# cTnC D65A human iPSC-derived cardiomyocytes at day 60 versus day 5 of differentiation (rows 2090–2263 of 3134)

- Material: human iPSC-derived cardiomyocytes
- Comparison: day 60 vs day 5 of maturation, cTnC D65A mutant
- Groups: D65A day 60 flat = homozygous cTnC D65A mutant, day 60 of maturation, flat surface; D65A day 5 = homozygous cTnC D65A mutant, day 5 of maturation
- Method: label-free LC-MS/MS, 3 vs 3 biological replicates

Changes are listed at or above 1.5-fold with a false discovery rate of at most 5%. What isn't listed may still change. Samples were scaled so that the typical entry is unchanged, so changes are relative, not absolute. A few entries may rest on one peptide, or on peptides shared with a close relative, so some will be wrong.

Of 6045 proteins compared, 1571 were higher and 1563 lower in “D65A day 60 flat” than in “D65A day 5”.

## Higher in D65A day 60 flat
- UBXN6 – UBX domain-containing protein 6 | 3.4×, 3/3 agree, q=0.01
- VPS13A – Intermembrane lipid transfer protein VPS13A | 3.4×, 3/3 agree, q=0.02
- NDUFAF4 – NADH dehydrogenase [ubiquinone] 1 alpha subcomplex assembly factor 4 | 3.4×, 3/3 agree, q=0.007
- ARPC2 – Actin-related protein 2/3 complex subunit 2 | 3.4×, 3/3 agree, q=0.001
- NDUFA6 – Complex I-B14 | 3.4×, 3/3 agree, q=0.01
- GOT1 – Aspartate aminotransferase, cytoplasmic | 3.4×, 3/3 agree, q=0.0004
- RICTOR – Rapamycin-insensitive companion of mTOR | 3.4×, 3/3 agree, q=0.02
- ZNF281 – Zinc finger protein 281 | 3.4×, 3/3 agree, q=0.03
- GOT2 – Aspartate aminotransferase, mitochondrial | 3.4×, 3/3 agree, q=0.0007
- VPS53 – Vacuolar protein sorting-associated protein 53 homolog | 3.3×, 3/3 agree, q=0.003
- RSU1 – Ras suppressor protein 1 | 3.3×, 3/3 agree, q=0.001
- PEAK1 – Inactive tyrosine-protein kinase PEAK1 | 3.3×, 3/3 agree, q=0.04
- GPX1 – Glutathione peroxidase 1 | 3.3×, 3/3 agree, q=0.02
- POMK – Protein O-mannose kinase | 3.3×, 3/3 agree, q=0.01
- STT3A – Dolichyl-diphosphooligosaccharide--protein glycosyltransferase subunit STT3A | 3.3×, 3/3 agree, q=0.001
- NDUFS7 – Complex I-20kD | 3.3×, 3/3 agree, q=0.002
- NFKBIA – NF-kappa-B inhibitor alpha | 3.3×, 3/3 agree, q=0.008
- HEXA – Beta-hexosaminidase subunit alpha | 3.3×, 3/3 agree, q=0.002
- PRAF2 – PRA1 family protein 2 | 3.3×, 3/3 agree, q=0.007
- STX7 – Syntaxin-7 | 3.3×, 3/3 agree, q=0.002
- GMPPA – Mannose-1-phosphate guanylyltransferase regulatory subunit alpha | 3.3×, 3/3 agree, q=0.05
- ACADM – Medium-chain specific acyl-CoA dehydrogenase, mitochondrial | 3.3×, 3/3 agree, q=0.003
- MFN2 – Mitofusin-2 | 3.3×, 3/3 agree, q=0.009
- CPT2 – Carnitine O-palmitoyltransferase 2, mitochondrial | 3.3×, 3/3 agree, q=0.002
- EHD3 – EH domain-containing protein 3 | 3.3×, 3/3 agree, q=0.0009
- COG5 – Conserved oligomeric Golgi complex subunit 5 | 3.3×, 3/3 agree, q=0.002
- GGPS1 – Geranylgeranyl pyrophosphate synthase | 3.3×, 3/3 agree, q=0.003
- NAT1 – Arylamine N-acetyltransferase 1 | 3.3×, 3/3 agree, q=0.03
- VDAC2 – Outer mitochondrial membrane protein porin 2 | 3.3×, 3/3 agree, q=0.0008
- UXT – Protein UXT | 3.3×, 3/3 agree, q=0.04
- PRKAR2A – cAMP-dependent protein kinase type II-alpha regulatory subunit | 3.3×, 3/3 agree, q=0.002
- BCKDHB – 2-oxoisovalerate dehydrogenase subunit beta, mitochondrial | 3.3×, 3/3 agree, q=0.003
- ARVCF – Armadillo repeat protein deleted in velo-cardio-facial syndrome | 3.3×, 3/3 agree, q=0.02
- DGKZ – Diacylglycerol kinase zeta | 3.3×, 3/3 agree, q=0.03
- MAIP1 – m-AAA protease-interacting protein 1, mitochondrial | 3.3×, 3/3 agree, q=0.004
- PLEC – Plectin | 3.2×, 3/3 agree, q=0.001
- LGMN – Legumain | 3.2×, 3/3 agree, q=0.003
- SLC25A10 – Mitochondrial dicarboxylate carrier | 3.2×, 3/3 agree, q=0.009
- ARFGEF2 – Brefeldin A-inhibited guanine nucleotide-exchange protein 2 | 3.2×, 3/3 agree, q=0.004
- SEPTIN8 – Septin-8 | 3.2×, 3/3 agree, q=0.001
- TGFB1 – Transforming growth factor beta-1 proprotein | 3.2×, 3/3 agree, q=0.02
- CRYZ – Quinone oxidoreductase | 3.2×, 3/3 agree, q=0.001
- DIPK1B – Divergent protein kinase domain 1B | 3.2×, 3/3 agree, q=0.01
- ERI3 – ERI1 exoribonuclease 3 | 3.2×, 3/3 agree, q=0.01
- ERMP1 – Endoplasmic reticulum metallopeptidase 1 | 3.2×, 3/3 agree, q=0.008
- TWF1 – Twinfilin-1 | 3.2×, 3/3 agree, q=0.005
- ABCD3 – ATP-binding cassette sub-family D member 3 | 3.2×, 3/3 agree, q=0.004
- CLYBL – Citramalyl-CoA lyase, mitochondrial | 3.2×, 3/3 agree, q=0.02
- WWP1 – NEDD4-like E3 ubiquitin-protein ligase WWP1 | 3.2×, 3/3 agree, q=0.04
- FLNC – Filamin-C | 3.2×, 3/3 agree, q=0.005
- MRPS23 – 28S ribosomal protein S23, mitochondrial | 3.2×, 3/3 agree, q=0.006
- CYC1 – Cytochrome c1, heme protein, mitochondrial | 3.2×, 3/3 agree, q=0.01
- YIF1B – Protein YIF1B | 3.2×, 3/3 agree, q=0.01
- ITGB5 – Integrin beta-5 | 3.2×, 3/3 agree, q=0.004
- VDAC1 – Non-selective voltage-gated ion channel VDAC1 | 3.2×, 3/3 agree, q=0.0009
- NDUFS6 – NADH dehydrogenase [ubiquinone] iron-sulfur protein 6, mitochondrial | 3.2×, 3/3 agree, q=0.004
- RPS6KA3 – Non-specific serine/threonine protein kinase | 3.2×, 3/3 agree, q=0.006
- MFSD10 – Major facilitator superfamily domain-containing protein 10 | 3.2×, 3/3 agree, q=0.008
- BCKDK – Branched-chain alpha-ketoacid dehydrogenase kinase | 3.2×, 3/3 agree, q=0.005
- LAMB2 – Laminin subunit beta-2 | 3.2×, 3/3 agree, q=0.01
- AIFM1 – Apoptosis-inducing factor 1, mitochondrial | 3.2×, 3/3 agree, q=0.006
- MICU1 – Calcium uptake protein 1, mitochondrial | 3.2×, 3/3 agree, q=0.03
- CLPTM1L – Lipid scramblase CLPTM1L | 3.2×, 3/3 agree, q=0.01
- GPI – Glucose-6-phosphate isomerase | 3.2×, 3/3 agree, q=0.001
- GET4 – Golgi to ER traffic protein 4 homolog | 3.2×, 3/3 agree, q=0.006
- DAAM1 – Disheveled-associated activator of morphogenesis 1 | 3.2×, 3/3 agree, q=0.02
- ACOX1 – Peroxisomal acyl-coenzyme A oxidase 1 | 3.2×, 3/3 agree, q=0.003
- ITGA2 – Integrin alpha-2 | 3.2×, 3/3 agree, q=0.003
- CFL2 – Cofilin-2 | 3.2×, 3/3 agree, q=0.03
- AMPH – Amphiphysin | 3.2×, 3/3 agree, q=0.03
- EEF1AKMT2 – EEF1A lysine methyltransferase 2 | 3.2×, 3/3 agree, q=0.03
- HAS1 – Hyaluronan synthase 1 | 3.2×, 3/3 agree, q=0.03
- GM2A – Ganglioside GM2 activator | 3.2×, 3/3 agree, q=0.02
- GALNS – N-acetylgalactosamine-6-sulfatase | 3.1×, 3/3 agree, q=0.007
- REXO2 – Oligoribonuclease, mitochondrial | 3.1×, 3/3 agree, q=0.004
- DNAJA3 – DnaJ homolog subfamily A member 3, mitochondrial | 3.1×, 3/3 agree, q=0.005
- DNAJC11 – DnaJ homolog subfamily C member 11 | 3.1×, 3/3 agree, q=0.003
- CORO2B – Coronin-2B | 3.1×, 3/3 agree, q=0.04
- KIAA2013 – Uncharacterized protein KIAA2013 | 3.1×, 3/3 agree, q=0.009
- MRPL28 – Large ribosomal subunit protein bL28m | 3.1×, 3/3 agree, q=0.007
- RAB35 – Ras-related protein Rab-35 | 3.1×, 3/3 agree, q=0.02
- MARCHF5 – E3 ubiquitin-protein ligase MARCHF5 | 3.1×, 3/3 agree, q=0.009
- SLC25A40 – Mitochondrial glutathione transporter SLC25A40 | 3.1×, 3/3 agree, q=0.03
- ALAD – Delta-aminolevulinic acid dehydratase | 3.1×, 3/3 agree, q=0.004
- FAM185A – Protein FAM185A | 3.1×, 3/3 agree, q=0.05
- PPP3CB – Serine/threonine-protein phosphatase | 3.1×, 3/3 agree, q=0.003
- AP4B1 – AP-4 complex subunit beta-1 | 3.1×, 3/3 agree, q=0.02

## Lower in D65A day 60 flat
- TKFC – Triokinase/FMN cyclase | 3.1×, 3/3 agree, q=0.006
- RCN2 – Reticulocalbin-2 | 3.1×, 3/3 agree, q=0.002
- LAMTOR1 – Ragulator complex protein LAMTOR1 | 3×, 3/3 agree, q=0.03
- TFAM – Transcription factor A, mitochondrial | 3×, 3/3 agree, q=0.03
- CLTA – Clathrin light chain A | 3×, 3/3 agree, q=0.03
- NBN – Nibrin | 3×, 3/3 agree, q=0.02
- RPA3 – Replication protein A 14 kDa subunit | 3×, 3/3 agree, q=0.001
- PBRM1 – Protein polybromo-1 | 3×, 3/3 agree, q=0.002
- NASP – Nuclear autoantigenic sperm protein | 3×, 3/3 agree, q=0.0009
- YEATS4 – YEATS domain-containing protein 4 | 3×, 3/3 agree, q=0.005
- GULP1 – PTB domain-containing engulfment adapter protein 1 | 3×, 3/3 agree, q=0.02
- NOP58 – Nucleolar protein 58 | 3×, 3/3 agree, q=0.002
- EIF2A – Eukaryotic translation initiation factor 2A | 3×, 3/3 agree, q=0.003
- BOP1 – Ribosome biogenesis protein BOP1 | 3×, 3/3 agree, q=0.004
- PMS1 – PMS1 protein homolog 1 | 3×, 3/3 agree, q=0.007
- RALGAPA1 – Ral GTPase-activating protein subunit alpha-1 | 3×, 3/3 agree, q=0.03
- AKAP17A – A-kinase anchor protein 17A | 3×, 3/3 agree, q=0.01
- SMG7 – Protein SMG7 | 3×, 2/2 agree, q=0.02
- SREK1 – Splicing regulatory glutamine/lysine-rich protein 1 | 3×, 3/3 agree, q=0.003
- MERTK – Receptor protein-tyrosine kinase | 3×, 2/2 agree, q=0.01
- FUS – RNA-binding protein FUS | 3×, 3/3 agree, q=0.001
- CAD – Multifunctional protein CAD | 3×, 3/3 agree, q=0.002
- TBC1D13 – TBC1 domain family member 13 | 3×, 3/3 agree, q=0.004
- DICER1 – Endoribonuclease Dicer | 3×, 3/3 agree, q=0.01
- SRRT – Serrate RNA effector molecule homolog | 3×, 3/3 agree, q=0.004
- SLFN5 – Schlafen family member 5 | 3×, 3/3 agree, q=0.02
- DDX47 – Probable ATP-dependent RNA helicase DDX47 | 3×, 3/3 agree, q=0.004
- AKR7A2 – Aflatoxin B1 aldehyde reductase member 2 | 3×, 3/3 agree, q=0.01
- SEPHS1 – Selenide, water dikinase 1 | 3×, 3/3 agree, q=0.001
- PLRG1 – Pleiotropic regulator 1 | 3×, 3/3 agree, q=0.005
- SF3A3 – Splicing factor 3A subunit 3 | 3×, 3/3 agree, q=0.004
- CHD2 – Chromodomain-helicase-DNA-binding protein 2 | 3×, 3/3 agree, q=0.04
- MSH6 – DNA mismatch repair protein Msh6 | 2.9×, 3/3 agree, q=0.002
- BRIX1 – Ribosome biogenesis protein BRX1 homolog | 2.9×, 3/3 agree, q=0.004
- PPID – Peptidyl-prolyl cis-trans isomerase D | 2.9×, 3/3 agree, q=0.003
- KDM1A – Lysine-specific histone demethylase | 2.9×, 3/3 agree, q=0.004
- PPP1R8 – Nuclear inhibitor of protein phosphatase 1 | 2.9×, 3/3 agree, q=0.004
- TK1 – Thymidine kinase, cytosolic | 2.9×, 3/3 agree, q=0.02
- SRSF4 – Serine/arginine-rich-splicing factor 4 | 2.9×, 3/3 agree, q=0.02
- APIP – Methylthioribulose-1-phosphate dehydratase | 2.9×, 3/3 agree, q=0.005
- EXOSC2 – Exosome complex component RRP4 | 2.9×, 3/3 agree, q=0.01
- RPL12 – Large ribosomal subunit protein uL11 | 2.9×, 3/3 agree, q=0.001
- DDX27 – Probable ATP-dependent RNA helicase DDX27 | 2.9×, 3/3 agree, q=0.008
- TOPBP1 – DNA topoisomerase 2-binding protein 1 | 2.9×, 3/3 agree, q=0.04
- RPA1 – Replication protein A 70 kDa DNA-binding subunit | 2.9×, 3/3 agree, q=0.001
- SMU1 – WD40 repeat-containing protein SMU1 | 2.9×, 3/3 agree, q=0.02
- SMC1A – Structural maintenance of chromosomes protein 1A | 2.9×, 3/3 agree, q=0.007
- PTRH2 – Aminoacyl-tRNA hydrolase | 2.9×, 3/3 agree, q=0.01
- NELFCD – Negative elongation factor C/D | 2.9×, 3/3 agree, q=0.03
- GLYR1 – Cytokine-like nuclear factor N-PAC | 2.9×, 3/3 agree, q=0.005
- SGF29 – SAGA-associated factor 29 | 2.9×, 2/2 agree, q=0.03
- RAB8B – Ras-related protein Rab-8B | 2.9×, 3/3 agree, q=0.03
- MTHFD1 – C-1-tetrahydrofolate synthase, cytoplasmic | 2.9×, 3/3 agree, q=0.003
- SORBS2 – Sorbin and SH3 domain-containing protein 2 | 2.9×, 3/3 agree, q=0.0009
- METTL3 – N(6)-adenosine-methyltransferase catalytic subunit METTL3 | 2.9×, 3/3 agree, q=0.005
- CBR1 – Carbonyl reductase [NADPH] 1 | 2.9×, 3/3 agree, q=0.003
- HAT1 – Histone acetyltransferase type B catalytic subunit | 2.9×, 3/3 agree, q=0.007
- OS9 – Protein OS-9 | 2.9×, 3/3 agree, q=0.02
- CBX5 – Chromobox protein homolog 5 | 2.9×, 3/3 agree, q=0.004
- GSTP1 – Glutathione S-transferase P | 2.9×, 3/3 agree, q=0.01
- PCBP1 – Poly(rC)-binding protein 1 | 2.9×, 3/3 agree, q=0.0007
- WRN – Bifunctional 3'-5' exonuclease/ATP-dependent helicase WRN | 2.9×, 3/3 agree, q=0.02
- COPZ1 – Coatomer subunit zeta | 2.9×, 3/3 agree, q=0.02
- NUP54 – Nucleoporin p54 | 2.8×, 3/3 agree, q=0.009
- RPL21 – 60S ribosomal protein L21 | 2.8×, 3/3 agree, q=0.03
- INTS14 – Integrator complex subunit 14 | 2.8×, 3/3 agree, q=0.02
- RPAIN – RPA-interacting protein | 2.8×, 3/3 agree, q=0.03
- FAM118B – Protein FAM118B | 2.8×, 3/3 agree, q=0.007
- LDB1 – LIM domain-binding protein 1 | 2.8×, 3/3 agree, q=0.02
- LRATD2 – Protein LRATD2 | 2.8×, 3/3 agree, q=0.02
- HNRNPH1 – Heterogeneous nuclear ribonucleoprotein H | 2.8×, 3/3 agree, q=0.002
- SMCHD1 – Structural maintenance of chromosomes flexible hinge domain-containing protein 1 | 2.8×, 3/3 agree, q=0.003
- PLK1 – Serine/threonine-protein kinase PLK1 | 2.8×, 2/2 agree, q=0.04
- BRPF3 – Bromodomain and PHD finger-containing protein 3 | 2.8×, 3/3 agree, q=0.009
- LSM2 – U6 snRNA-associated Sm-like protein LSm2 | 2.8×, 3/3 agree, q=0.01
- MED16 – Mediator of RNA polymerase II transcription subunit 16 | 2.8×, 2/2 agree, q=0.03
- TKT – Transketolase | 2.8×, 3/3 agree, q=0.002
- DDX5 – DEAD box protein 5 | 2.8×, 3/3 agree, q=0.001
- DDX39A – ATP-dependent RNA helicase DDX39A | 2.8×, 3/3 agree, q=0.002
- RAD21 – Double-strand-break repair protein rad21 homolog | 2.8×, 3/3 agree, q=0.02
- SUGP1 – SURP and G-patch domain-containing protein 1 | 2.8×, 3/3 agree, q=0.02
- HNRNPC – Heterogeneous nuclear ribonucleoproteins C1/C2 | 2.8×, 3/3 agree, q=0.0007
- IDH1 – Isocitrate dehydrogenase [NADP] cytoplasmic | 2.8×, 3/3 agree, q=0.003
- EHMT2 – Histone-lysine N-methyltransferase EHMT2 | 2.8×, 3/3 agree, q=0.006
- MRPL49 – Large ribosomal subunit protein mL49 | 2.8×, 3/3 agree, q=0.02
- PPP4C – Serine/threonine-protein phosphatase 4 catalytic subunit | 2.8×, 3/3 agree, q=0.003
- KDM3B – Lysine-specific demethylase 3B | 2.8×, 3/3 agree, q=0.004